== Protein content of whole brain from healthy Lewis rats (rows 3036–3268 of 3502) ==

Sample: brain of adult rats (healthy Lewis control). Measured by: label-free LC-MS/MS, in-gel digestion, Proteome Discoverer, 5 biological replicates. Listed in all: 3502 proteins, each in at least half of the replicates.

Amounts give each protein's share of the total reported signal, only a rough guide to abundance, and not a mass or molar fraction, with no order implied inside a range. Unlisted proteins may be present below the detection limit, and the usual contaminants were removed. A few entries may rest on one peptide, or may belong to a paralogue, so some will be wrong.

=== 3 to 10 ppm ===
Kynurenine/alpha-aminoadipate aminotransferase, mitochondrial (Aadat)
Acyl-Coenzyme A binding domain containing 3 (AAH83877.1)
Epoxide hydrolase 2, cytoplasmic (AAH85732.1)
serine-rich synapse associated protein SERSAP1 (AAL02129.1)
AAP92573.1
erythroid spectrin alpha (AAQ02378.1)
Aminoacyl tRNA synthase complex-interacting multifunctional protein 2 (Aimp2)
Apolipoprotein B-100 (Apob)
Argininosuccinate lyase (Asl)
Protein BUD31 homolog (Bud31)
Calcium-binding and coiled-coil domain-containing protein 1 (Calcoco1)
PAT complex subunit CCDC47 (Ccdc47)
CD44 antigen (Cd44)
Cadherin-2 (Cdh2)
Chromogranin-A (Chga)
Carboxypeptidase D (Cpd)
Complement component receptor 1-like protein (Cr1l)
Crk-like protein (Crkl)
7-dehydrocholesterol reductase (Dhcr7)
Dehydrogenase/reductase SDR family member 4 (Dhrs4)
Protein Dr1 (Dr1)
oxysterol binding protein-like 6 (predicted), isoform CRA_b (EDL79227.1)
EDL87061.1
transmembrane protein 38a (predicted), isoform CRA_b (EDL90853.1)
EDL92303.1
phospholipase C, gamma 1, isoform CRA_b (EDL96615.1)
transmembrane 4 superfamily member 2 (mapped), isoform CRA_a (EDL97621.1)
rCG44150, isoform CRA_a (EDL98392.1)
membrane associated guanylate kinase, WW and PDZ domain containing 2, isoform CRA_b (EDL99442.1)
rCG41402, isoform CRA_c (EDM01017.1)
similar to RIKEN cDNA 2810405J04 (EDM02824.1)
rCG62332, isoform CRA_a (EDM03286.1)
EDM03597.1
rCG62367, isoform CRA_b (EDM03672.1)
ras homolog gene family, member T2, isoform CRA_a (EDM03970.1)
spermidine/spermine N1-acetyl transferase 2 (predicted), isoform CRA_b (EDM04878.1)
Karyopherin (Importin) beta 1 (EDM05851.1)
thymoma viral proto-oncogene 2, isoform CRA_a (EDM07940.1)
Casein kinase 1, alpha 1, isoform CRA_a (EDM14605.1)
tubulin tyrosine ligase-like family, member 12 (predicted) (EDM15621.1)
Eukaryotic translation initiation factor 3 subunit H (Eif3h)
ER membrane protein complex subunit 3 (Emc3)
Glutamyl aminopeptidase (Enpep)
Fibrinogen gamma chain (Fgg)
Tissue alpha-L-fucosidase (Fuca1)
Guanine nucleotide-binding protein G(I)/G(S)/G(O) subunit gamma-8 (Gng8)
Jupiter microtubule associated homolog 1 (Jpt1)
Ragulator complex protein LAMTOR3 (Lamtor3)
Lipase maturation factor 2 (Lmf2)
Lysozyme C-1 (Lyz1)
Microtubule-associated serine/threonine-protein kinase 1 (Mast1)
Mitochondrial antiviral-signaling protein (Mavs)
Myocyte-specific enhancer factor 2A (Mef2a)
Large ribosomal subunit protein uL10m (Mrpl10)
BOS complex subunit NCLN (Ncln)
Mitochondrial-processing peptidase subunit alpha (NP_001003673.1)
myotubularin-related protein 9 (NP_001005761.1)
tudor and KH domain-containing protein (NP_001014060.2)
Riboflavin kinase (NP_001014128.1)
Transmembrane protein 50B (NP_001020185.1)
splicing factor 3a subunit 3 (NP_001020869.1)
Sedoheptulokinase (NP_001028854.1)
GDP-mannose 4,6 dehydratase (NP_001034695.1)
Ceramide synthase 1 (NP_001037695.1)
Centrosomal protein of 112 kDa (NP_001099319.1)
Importin-4 (NP_001099508.1)
Claudin-10 (NP_001099528.1)
transmembrane protein 160 precursor (NP_001099697.1)
Splicing factor 3b subunit 2 (NP_001099796.2)
Sorting nexin-30 (NP_001100121.1)
Transmembrane protein 205 (NP_001100274.1)
leucine-rich repeat LGI family member 2 precursor (NP_001100689.2)
ankyrin-1 (NP_001100792.1)
PDZ domain-containing protein 8 (NP_001100916.1)
Vacuolar protein sorting-associated protein 37C (NP_001100933.1)
Protein phosphatase 1L (NP_001101151.1)
OTU domain-containing protein 7B (NP_001101167.1)
semaphorin-7A precursor (NP_001101623.1)
migration and invasion enhancer 1 (NP_001101766.1)
mob kinase activator 1b (NP_001101827.1)
39S ribosomal protein L53, mitochondrial (NP_001102105.1)
DnaJ homolog subfamily C member 11 (NP_001102164.1)
Transmembrane protein 263 (NP_001102209.1)
Signal recognition particle 68 kDa protein (NP_001102310.1)
Charged multivesicular body protein 7 (NP_001102342.1)
TBC1 domain family member 10B (NP_001102391.1)
COMM domain-containing protein 2 (NP_001102973.1)
leucine-rich repeat and immunoglobulin-like domain-containing nogo receptor-interacting protein 3 precursor (NP_001103079.1)
ubiquinol-cytochrome c reductase, complex III subunit XI (NP_001119569.1)
BAG family molecular chaperone regulator 2 (NP_001121667.1)
Zinc finger CCCH domain-containing protein 7B (NP_001124167.1)
SEC14 domain and spectrin repeat-containing protein 1 (NP_001127986.2)
Lysophospholipid acyltransferase 7 (NP_001128450.1)
Mitochondrial import receptor subunit TOM7 homolog (NP_001128646.1)
Eukaryotic translation initiation factor 3 subunit M (NP_001161995.1)
eIF-2-alpha kinase activator GCN1 (NP_001162135.1)
Glucose-fructose oxidoreductase domain-containing protein 1 (NP_001163805.1)
Apoptotic chromatin condensation inducer in the nucleus (NP_001163939.1)
transient receptor potential cation channel subfamily M member 3 isoform a (NP_001178491.1)
Malonyl-CoA-acyl carrier protein transacylase, mitochondrial (NP_001178717.1)
phosphoglucomutase-like protein 5 (NP_001178882.1)
Protein phosphatase 1 regulatory subunit 21 (NP_001258234.1)
MMS19 nucleotide excision repair protein homolog (NP_001258525.1)
Mitogen-activated protein kinase kinase kinase 5 (NP_001264623.1)
Ras-related protein Rab-6A (NP_445818.1)
Synaptosomal-associated protein 29 (NP_446262.3)
ADP-sugar pyrophosphatase (Nudt5)
ADP-ribose pyrophosphatase, mitochondrial (Nudt9)
Phosducin-like protein 3 (Pdcl3)
3',5'-cyclic-AMP phosphodiesterase 4B (Pde4b)
GPI inositol-deacylase (Pgap1)
Phosphatidylinositol 4-kinase type 2-alpha (Pi4k2a)
Calcium-independent phospholipase A2-gamma (Pnpla8)
Protein phosphatase 1 regulatory subunit 1B (Ppp1r1b)
cAMP-dependent protein kinase type I-beta regulatory subunit (Prkar1b)
Uncharacterized protein CXorf49 homolog (Q3KR64)
Ras-related protein Rab-31 (Rab31)
Regulator of G-protein signaling 10 (Rgs10)
Regulator of G-protein signaling 7-binding protein (Rgs7bp)
mRNA cap guanine-N(7) methyltransferase (Rnmt)
RWD domain-containing protein 1 (Rwdd1)
Sodium channel regulatory subunit beta-3 (Scn3b)
Sodium channel regulatory subunit beta-4 (Scn4b)
Signal peptidase complex catalytic subunit SEC11A (Sec11a)
Selenoprotein F (Selenof)
Corticosteroid-binding globulin (Serpina6)
Solute carrier family 15 member 2 (Slc15a2)
Splicing regulatory glutamine/lysine-rich protein 1 (Srek1)
FACT complex subunit SSRP1 (Ssrp1)
Stathmin-2 (Stmn2)
Sulfite oxidase, mitochondrial (Suox)
Transcription elongation factor A protein 1 (Tcea1)
Testin (Tes)
Mitochondrial import inner membrane translocase subunit Tim10 B (Timm10b)
Transmembrane 9 superfamily member 2 (Tm9sf2)
Transformer-2 protein homolog beta (Tra2b)
TSC22 domain family protein 1 (Tsc22d1)
Ubiquitin-associated domain-containing protein 1 (Ubac1)
2-hydroxyacylsphingosine 1-beta-galactosyltransferase (Ugt8)
Vitamin K epoxide reductase complex subunit 1-like protein 1 (Vkorc1l1)
Vacuolar protein sorting-associated protein 33A (Vps33a)
TBC1 domain family member 1 isoform X1 (XP_001071842.3)
brefeldin A-inhibited guanine nucleotide-exchange protein 3 isoform X2 (XP_001072524.1)
acyl-CoA synthetase family member 3, mitochondrial isoform X1 (XP_001079424.4)
cob(I)yrinic acid a,c-diamide adenosyltransferase, mitochondrial (XP_001080395.1)
rho guanine nucleotide exchange factor 10 isoform X1 (XP_002728482.2)
TP53-regulating kinase isoform X2 (XP_002729296.1)
phospholipid-transporting ATPase IB isoform X1 (XP_003751540.1)
translation initiation factor IF-2-like (XP_003752247.2)
ADP/ATP translocase 4 isoform X2 (XP_003753614.1)
zinc finger ZZ-type and EF-hand domain-containing protein 1 isoform X1 (XP_006220785.1)
tumor protein D53 isoform X1 (XP_006227801.1)
N-acylglucosamine 2-epimerase isoform X1 (XP_006229677.1)
tuftelin isoform X1 (XP_006232952.1)
cGMP-specific 3',5'-cyclic phosphodiesterase isoform X1 (XP_006233322.1)
diacylglycerol kinase iota isoform X1 (XP_006236395.1)
AN1-type zinc finger protein 4 isoform X1 (XP_006237203.1)
integrin beta-8 isoform X1 (XP_006240759.1)
dual specificity mitogen-activated protein kinase kinase 2 isoform X1 (XP_006241049.1)
choline transporter-like protein 2 isoform X1 (XP_006242711.1)
selenocysteine lyase isoform X1 (XP_006245493.1)
E3 ubiquitin-protein ligase MGRN1 isoform X1 (XP_006245854.1)
proteasome assembly chaperone 1 isoform X2 (XP_006248216.1)
arf-GAP domain and FG repeat-containing protein 2 isoform X1 (XP_006249202.1)
cyclin-dependent kinase 18 isoform X1 (XP_006249812.1)
voltage-dependent R-type calcium channel subunit alpha-1E isoform X1 (XP_006250131.1)
protocadherin-7 isoform X1 (XP_006251079.1)
ferrochelatase, mitochondrial isoform X1 (XP_006254912.1)
coiled-coil and C2 domain-containing protein 1A isoform X1 (XP_006255295.1)
ribose-phosphate pyrophosphokinase 2 isoform X1 (XP_006256891.1)
immunoglobulin superfamily member 1 isoform X1 (XP_006257619.1)
rho guanine nucleotide exchange factor 4 isoform X1 (XP_008756228.2)
UPF0600 protein C5orf51 homolog isoform X2 (XP_008758992.2)
ragulator complex protein LAMTOR2 isoform X1 (XP_008759356.1)
minor histocompatibility antigen H13 isoform X3 (XP_008760552.1)
WAS/WASL-interacting protein family member 3 isoform X1 (XP_008761096.1)
protein RCC2 (XP_008762546.1)
ADP-ribosylation factor-binding protein GGA1 isoform X1 (XP_008763901.1)
girdin isoform X2 (XP_008765335.1)
kinesin-like protein KIF2A isoform X1 (XP_008769700.1)
T-complex protein 11 X-linked protein 2 isoform X1 (XP_008771682.2)
potassium voltage-gated channel subfamily C member 1 isoform X1 (XP_017444310.1)
glycogenin-1 isoform X1 (XP_017446621.1)
SRSF protein kinase 2 isoform X1 (XP_017448002.1)
atlastin-2 isoform X1 (XP_017449556.1)
protein EFR3 homolog A isoform X1 (XP_017450448.1)
ELAV-like protein 3 isoform X1 (XP_017450979.1)
band 4.1-like protein 3 isoform X3 (XP_017451723.1)
disintegrin and metalloproteinase domain-containing protein 11 isoform X1 (XP_017452891.1)
small G protein signaling modulator 1 isoform X1 (XP_017453793.1)
ARF GTPase-activating protein GIT2 isoform X1 (XP_017453834.1)
protein enabled homolog isoform X1 (XP_017454342.1)
exocyst complex component 1 isoform X1 (XP_017454672.1)
anoctamin-8 isoform X1 (XP_017455890.1)
engulfment and cell motility protein 1 isoform X1 (XP_017456099.1)
copine-5 isoform X1 (XP_017457135.1)
extended synaptotagmin-2 isoform X2 (XP_017458801.1)
CSC1-like protein 2 isoform X3 (XP_017459249.1)
ataxin-2 isoform X1 (XP_017459975.1)
CLIP-associating protein 1 isoform X2 (XP_017460065.1)
TBC1 domain family member 4 isoform X2 (XP_017460442.1)
transcription factor BTF3 homolog 4 isoform X1 (XP_345562.4)
Zinc finger Ran-binding domain-containing protein 2 (Zranb2)

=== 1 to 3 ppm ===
AAP92533.1
Ceramide-1-phosphate transfer protein (Cptp)
Cystathionine gamma-lyase (Cth)
coatomer protein complex, subunit epsilon (predicted), isoform CRA_b (EDL90674.1)
carbamyl phosphatate synthetase 2 (mapped), isoform CRA_d (EDM02938.1)
rCG46573, isoform CRA_a (EDM09397.1)
rRNA 2'-O-methyltransferase fibrillarin (Fbl)
Integrin beta-6 (Itgb6)
Nucleolar protein 3 (Nol3)
regulation of nuclear pre-mRNA domain-containing protein 1B (NP_001092197.1)
Synemin (NP_001128330.1)
ubiquitin-conjugating enzyme E2 H (NP_001165598.1)
N-alpha-acetyltransferase 50 isoform 1 (NP_001296733.1)
Receptor expression-enhancing protein 6 (Reep6)
Protein S100-A8 (S100a8)
Sarcosine dehydrogenase, mitochondrial (Sardh)
Ribosome maturation protein SBDS (Sbds)
Signal transducer and activator of transcription 5B (Stat5b)
Elongation factor Ts, mitochondrial (Tsfm)
liprin-alpha-1 isoform X1 (XP_006230777.1)
flap endonuclease 1 isoform X1 (XP_006231134.1)
PDZ and LIM domain protein 5 isoform X1 (XP_006233466.1)
vacuolar protein sorting-associated protein 11 homolog isoform X1 (XP_006242999.1)
protein PRRC2A isoform X1 (XP_006256110.1)
GRIP and coiled-coil domain-containing protein 2 isoform X1 (XP_006256437.1)
A-kinase anchor protein 9 isoform X1 (XP_008760907.1)
E3 ubiquitin-protein ligase TTC3 isoform X1 (XP_008766804.1)
1-phosphatidylinositol 4,5-bisphosphate phosphodiesterase eta-1 isoform X1 (XP_017446352.1)
syntaxin-8 isoform X1 (XP_017452983.1)
protein zyg-11 homolog B isoform X1 (XP_342879.3)